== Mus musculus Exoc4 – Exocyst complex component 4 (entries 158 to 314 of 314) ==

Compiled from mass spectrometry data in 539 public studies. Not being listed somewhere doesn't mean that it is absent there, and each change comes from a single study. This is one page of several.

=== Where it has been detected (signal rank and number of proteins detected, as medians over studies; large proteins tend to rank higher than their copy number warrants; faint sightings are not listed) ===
- medial prefrontal cortex	no. 1600 of 2400 (1 study)
- hematopoietic progenitor cells	no. 2600 of 6600 (1 study)
- Hoxb8-derived neutrophils	no. 2000 of 3900 (1 study)
- T cells	no. 2600 of 6100 (3 studies, 2100 to 2700)
- soleus muscle	no. 2300 of 4800 (3 studies, 260 to 2700)
- colon	no. 2600 of 6100 (6 studies, 2200 to 3700)
- somites	no. 2900 of 7500 (1 study)
- kidney tubules	no. 2600 of 6100 (2 studies, 2400 to 2800)
- embryonic cerebral cortex	no. 2600 of 6200 (2 studies, 2500 to 2800)
- calvarial osteoblasts	no. 2400 of 4800 (1 study)
- cancer-associated fibroblasts	no. 2500 of 5500 (1 study)
- Hoxb8-FL cells	no. 1700 of 2600 (1 study)
- lens	no. 1900 of 3100 (2 studies, 1700 to 2100)
- blood basophils	no. 2100 of 3700 (1 study)
- dentate gyrus	no. 2100 of 3800 (2 studies, 1500 to 2700)
- ileum	no. 2700 of 6100 (1 study)
- spleen B cells	no. 2600 of 5900 (2 studies, 2600 to 2700)
- liver	no. 2600 of 5700 (47 studies, middle half 2100 to 3100)
- lymph node fibroblastic reticular cells	no. 1800 of 2800 (1 study)
- cortical cultures	no. 2200 of 4200 (1 study)
- pancreas	no. 2900 of 7000 (3 studies, 1400 to 3300)
- gastruloids	no. 2400 of 5000 (1 study)
- spinal cord	no. 2000 of 3300 (3 studies, 600 to 2900)
- cardiomyocytes	no. 2600 of 5800 (2 studies, 2500 to 2800)
- neural retina	no. 2800 of 6200 (2 studies, 2700 to 2800)
- intestinal epithelial cells	no. 3000 of 7300 (1 study)
- neocortex	no. 2500 of 5100 (1 study)
- spermatogonia	no. 3000 of 7300 (1 study)
- immortalized bone marrow-derived macrophages	no. 2500 of 5100 (3 studies, 1600 to 3600)
- retina	no. 2700 of 5900 (6 studies, 1500 to 3900)
- cortical cultures (Mus musculus with Human alphaherpesvirus 1)	no. 2300 of 4100 (1 study)
- muscle	no. 2100 of 3500 (1 study)
- subcutaneous white adipose tissue	no. 2800 of 6100 (3 studies, 870 to 3000)
- naive CD8+ T cells	no. 2500 of 4700 (2 studies)
- brown adipose tissue	no. 2700 of 5300 (6 studies, 970 to 3100)
- quadriceps muscle	no. 2500 of 4700 (2 studies, 2200 to 2800)
- hepatocytes	no. 3100 of 7100 (2 studies, 1800 to 4400)
- kidney medullary cells	no. 2400 of 4200 (1 study)
- oocytes	no. 2200 of 3700 (3 studies, 2100 to 2400)
- RAW264.7 cells	no. 2700 of 5300 (3 studies, 2500 to 3100)
- primary myoblasts	no. 2900 of 6000 (1 study)
- large intestine	no. 3200 of 7300 (1 study)
- spermatocytes	no. 3200 of 7000 (1 study)
- thymus	no. 3400 of 7900 (2 studies, 2900 to 3800)
- microglia	no. 3000 of 6100 (8 studies, middle half 2400 to 3600)
- inhibitory forebrain neurons	no. 2300 of 3800 (1 study)
- liver-recruited macrophages	no. 2600 of 4600 (1 study)
- hippocampal CA pyramidal cell layer	no. 2400 of 3800 (1 study)
- blood myeloid cells	no. 3000 of 6000 (1 study)
- small intestine	no. 3000 of 6000 (2 studies, 2900 to 3200)
- GT1-7 cells	no. 2400 of 3700 (1 study)
- cardiac outflow tract	no. 3100 of 6200 (1 study)
- preCFU-E bone marrow progenitors	no. 2600 of 4400 (1 study)
- back skin	no. 2400 of 3600 (1 study)
- C2C12 myotubes	no. 2400 of 3800 (3 studies, 1200 to 3200)
- Neuro-2a cells	no. 3400 of 7200 (2 studies, 2700 to 4100)
- retinal progenitor cells	no. 2800 of 4700 (1 study)
- BMA3.1A7 cells	no. 3000 of 5500 (1 study)
- intestinal organoids	no. 3000 of 5300 (2 studies, 2900 to 3000)
- cortical GFP-negative cells	no. 2600 of 3900 (2 studies, 2100 to 3000)
- late 2-cell embryo	no. 3000 of 5200 (2 studies, 2900 to 3000)
- small cell lung cancer cells	no. 3100 of 5700 (1 study)
- right atrium	no. 3000 of 5500 (2 studies, 2900 to 3100)
- left atrium	no. 3000 of 5300 (2 studies, 2900 to 3100)
- gonadal adipose tissue	no. 3300 of 6400 (1 study)
- left ventricle	no. 2900 of 4900 (3 studies, 2900 to 3100)
- bone marrow pro/pre-B cells	no. 2700 of 4200 (1 study)
- lung adenocarcinoma cells	no. 3100 of 5500 (1 study)
- astrocytes	no. 3500 of 6800 (2 studies, 3200 to 3800)
- preMegE bone marrow progenitors	no. 2800 of 4200 (1 study)
- late 1-cell embryo	no. 3100 of 5200 (2 studies, 2900 to 3300)
- cecum	no. 2800 of 4200 (1 study)
- J774A.1 cells	no. 3400 of 5900 (1 study)
- MII oocytes	no. 3200 of 5200 (2 studies, 3000 to 3400)
- T-cell blasts	no. 2800 of 4100 (1 study)
- immortalized macrophages	no. 3100 of 4900 (1 study)
- Paneth cells (Mus musculus with Salmonella enterica)	no. 3000 of 4600 (1 study)
- right ventricle	no. 3100 of 4900 (2 studies, 3100 to 3200)
- round spermatids	no. 3600 of 6100 (2 studies)
- mIMCD3 cells	no. 3400 of 5400 (1 study)
- pancreatic cancer organoids	no. 3300 of 5100 (1 study)
- Paneth cells	no. 3100 of 4600 (1 study)
- small intestine epithelium	no. 3300 of 4900 (1 study)
- Hoxb8 progenitor cells	no. 3300 of 4800 (1 study)
- embryo	no. 3600 of 5700 (1 study)
- head	no. 3700 of 5800 (1 study)
- intestine	no. 4500 of 7800 (2 studies, 4400 to 4600)
- pancreatic cancer cells	no. 4300 of 7100 (1 study)
- CGR8 cells	no. 4000 of 6000 (1 study)

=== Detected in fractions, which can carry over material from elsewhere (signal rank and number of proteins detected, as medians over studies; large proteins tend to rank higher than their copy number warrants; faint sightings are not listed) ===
- dermal microvascular endothelial cells, extracellular vesicles	no. 240 of 3300 (1 study)
- brain, membranes	no. 400 of 4300 (2 studies)
- brain endothelial cells, extracellular vesicles	no. 520 of 4900 (1 study)
- blood plasma, extracellular vesicles	no. 360 of 1500 (1 study)
- cerebral cortex, synaptoneurosomes	no. 860 of 8600 (1 study)
- brain, myelin	no. 390 of 1600 (1 study)
- striatum, synaptic membranes	no. 550 of 2400 (1 study)
- cerebral cortex, synaptosomes	no. 1000 of 6400 (2 studies, 900 to 1100)
- hippocampus, synaptosomes	no. 920 of 4800 (3 studies, 720 to 1000)
- embryonic stem cells, mitotic chromosomes	no. 820 of 3100 (1 study)
- brain, synaptic vesicles	no. 900 of 3100 (1 study)
- hippocampus, cytosol	no. 1500 of 7800 (1 study)
- cortical neuron neurites, neurites	no. 1100 of 4500 (1 study)
- cerebral cortex, cytosol	no. 1500 of 8200 (1 study)
- C2C12 cells, cytoplasm	no. 1400 of 6900 (1 study)
- brain and spinal cord, myelin	no. 1200 of 4400 (1 study)
- embryonic stem cells, nuclear extract	no. 1100 of 3800 (1 study)
- brain microvessels, microvascular fragments	no. 1900 of 9100 (1 study)
- cortical neuron soma, soma	no. 1600 of 5800 (1 study)
- bone marrow, cytoplasm	no. 1900 of 8000 (1 study)
- lung, nuclear extract	no. 2000 of 7400 (1 study)
- bone marrow, membranes	no. 2400 of 8500 (1 study)

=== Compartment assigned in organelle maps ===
- cytoplasm	liver

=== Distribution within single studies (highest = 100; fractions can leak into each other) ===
- cultured microglia 100, BV-2 cells 63, microglia 36
- brain 100, kidney 75, liver 53
- brain 100, lung 91, spleen 74, bone marrow 65, down to heart 25
- fractions of 4T1 cells: large extracellular vesicles 100, blebbisomes 65, 2800 g pellet 64, small extracellular vesicles 44, down to motile vesicles 12

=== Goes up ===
- primary B cells from mouse lymph nodes, activated in culture; LPS + IL-4 stimulation vs naive: 1.5× (n=3)
- primary B cells from mouse lymph nodes; activated vs naive: 1.6× (n=3)
- B cells purified from lymph nodes of adult C57BL/6 mice; anti-IgM (40 h) vs naive: 1.5× (n=3)
- neutrophils differentiated from mouse Hoxb8 cells for 4 days vs mouse Hoxb8 cell-derived progenitors, before differentiation; day 4 neutrophils vs day 0 progenitors, control cells: 2.6× (n=3)
- mouse kidney medullary (KM) cells; ethanol vs untreated, in Bbs4 knockout cells: 1.9× (n=3)
- liver of mice; partial hepatectomy vs control: 1.6× (n=7)

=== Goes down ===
- 3T3-L1 adipocytes differentiated in culture; Lactobacillus reuteri lysate vs untreated, day 8 of differentiation: 4.7× (n=4)
- secreted proteins in concentrated culture supernatant of mouse 9091 pancreatic cancer cells; trametinib plus nintedanib (3 days) vs untreated: 2.3× (n=3)
- secreted proteins in concentrated culture supernatant of mouse 9091 pancreatic cancer cells; trametinib plus nintedanib (7 days) vs untreated: 1.7× (n=3)
- mouse embryonic stem cell-derived gastruloids; 120 h vs 0 h: 1.6× (n=3)

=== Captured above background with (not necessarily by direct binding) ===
- anti-FLAG pull-downs from Eif4a2-knockout mouse embryonic stem cells; FLAG-Eif4a2 isoform 1 pull-down vs empty FLAG vector: 3.4× (n=3)
- anti-FLAG pull-downs from Eif4a2-knockout mouse embryonic stem cells; FLAG-Eif4a2 PTC pull-down vs empty FLAG vector: 5.3× (n=3)
- acyl-biotin exchange pull-downs from immortalized mouse bone marrow-derived macrophages; hydroxylamine-treated vs no-hydroxylamine control, untreated cells: 2.6× (n=3)
- streptavidin pull-downs from somatosensory cortex of Tlx3-Cre mice (layer 5 IT neurons); PSD-targeted TurboID vs no TurboID: 2.4× (n=2)
- streptavidin pull-downs from somatosensory cortex of Sim1-Cre mice (layer 5 PT neurons); PSD-targeted TurboID vs no TurboID: 2.4× (n=2)

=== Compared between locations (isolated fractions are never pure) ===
- extracellular vesicles from mouse 4T1 breast cancer cells; MoVes vs small EVs: 3× lower (n=3)
- extracellular vesicles from mouse 4T1 breast cancer cells; MoVes vs large EVs: 8.9× lower (n=3)
- Mus musculus; brain capillary fraction vs whole brain lysate: 1.8× lower (n=4)
- Mus musculus; cerebellum vs frontal cortex: 1.6× lower (n=8)
- Mus musculus; kidney vs brain: 1.4× lower (n=2)
- Mus musculus; liver vs brain: 1.4× lower (n=2)
- Mus musculus; liver vs brain: 1.9× lower (n=2)
- Mus musculus; mesangial cells vs endothelial cells: 1.7× lower (n=5)
- mouse neural stem cells; nucleus vs cytosol: 1.7× lower (n=4)
- Mus musculus; podocytes vs endothelial cells: 1.5× lower (n=5)
- Mus musculus T-cell blasts; TIS vs parental cell lysate: 5.5× higher (n=3)
- Mus musculus T-cell blasts; TIS vs parental cell lysate: 2.8× higher (n=3)
- Mus musculus T-cell blasts; exosomes vs parental cell lysate: 3.2× higher (n=3)

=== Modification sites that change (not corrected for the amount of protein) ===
- S226 phosphorylation (O35382): mouse Ba/F3 pro-B cells expressing JAK2; ruxolitinib and EPO vs EPO alone, wild-type JAK2: 1.8× lower (n=4)
- S32 phosphorylation (O35382): 3T3-L1 adipocytes differentiated in culture from fibroblasts; insulin stimulation vs no insulin, both untreated: 3.2× higher (n=4)
- S32 phosphorylation (O35382): mouse 3T3-L1 adipocytes differentiated in culture; insulin (100 nM, 10 min) vs no insulin, in control cells: 2.7× higher (n=6)
- S32 phosphorylation (O35382): mouse 3T3-L1 adipocytes differentiated in culture; chronic insulin vs untreated, both insulin-stimulated: 4.7× lower (n=4)
- S32 phosphorylation (O35382): mouse Ba/F3 pro-B cells expressing JAK2; ruxolitinib and EPO vs EPO alone, wild-type JAK2: 4× lower (n=4)
- S32 phosphorylation (O35382): mouse Ba/F3 cells expressing FLT3-ITD with the insertion in the juxtamembrane domain; quizartinib (24 h) vs untreated: 2.7× lower (n=4)
- S32 phosphorylation (O35382): cortex of 4-6 week-old mice; TrkC D240A;D242A knock-in vs wild type: 1.5× lower (n=4)
- S32 phosphorylation (O35382): mouse embryonic stem cells (E14TG2a) differentiated towards epiblast-like cells; 30 min of epiblast-like cell induction vs untreated: quantified only in 30 min (n=4)
- S32 phosphorylation (O35382): mouse NMuMG mammary epithelial cells stably expressing the indicated construct; Fgfr2 lacking exon 18 overexpression vs GFP: 1.7× higher (n=4)
- T238 phosphorylation (O35382): mouse 3T3-L1 adipocytes differentiated in culture; insulin (100 nM, 10 min) vs no insulin, in control cells: quantified only in control insulin (n=6)
- T238 phosphorylation (O35382): mouse 3T3-L1 adipocytes differentiated in culture; TNF vs untreated, both insulin-stimulated: 2.4× lower (n=4)
- T238 phosphorylation (O35382): cultured hippocampal neurons from mouse embryos (DIV21); high KCl (56 mM, 5 min) vs low KCl (5.6 mM, 5 min): 1.8× lower (n=4)
- Y324 phosphotyrosine (O35382): mouse NMuMG mammary epithelial cells stably expressing the indicated construct; Fgfr2 lacking exon 18 vs full-length Fgfr2: 1.7× lower (n=3)